**Bos taurus MMUT – Methylmalonyl-CoA mutase, mitochondrial [Q9GK13]**

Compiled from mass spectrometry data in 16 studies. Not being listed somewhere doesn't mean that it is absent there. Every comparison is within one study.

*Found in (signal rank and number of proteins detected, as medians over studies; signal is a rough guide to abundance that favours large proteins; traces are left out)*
* kidney: #220 of 5200 (1 study)
* rumen epithelium: #820 of 3000 (1 study)
* 4-6 cell embryo: #700 of 1600 (1 study)
* arcuate nucleus: #1200 of 4300 (1 study)
* anterior pituitary: #1300 of 3800 (1 study)
* blastocyst: #1000 of 2200 (2 studies, 830 to 1200)
* 8-12 cell embryo: #880 of 1600 (1 study)
* sperm: #930 of 1700 (3 studies, 680 to 1000)
* embryo: #970 of 1700 (1 study)
* testis: #1700 of 4400 (1 study)
* submandibular gland: #1500 of 3100 (1 study)
* granulosa cells: #1900 of 4100 (1 study)
* myoblasts: #2700 of 4800 (1 study)

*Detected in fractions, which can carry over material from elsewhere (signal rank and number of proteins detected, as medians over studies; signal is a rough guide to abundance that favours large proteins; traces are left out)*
* heart, mitochondria: #360 of 3500 (1 study)

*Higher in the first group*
* conventional differentiation medium vs undifferentiated myoblasts in myoblast medium — primary bovine myoblast lines derived from skeletal muscle and expanded in culture — 1.5x (n=2)

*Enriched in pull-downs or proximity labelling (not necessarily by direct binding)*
* anti-alpha4s pull-down vs OX8 control antibody pull-down — immunoprecipitates from bovine testis — 3.4x (n=4)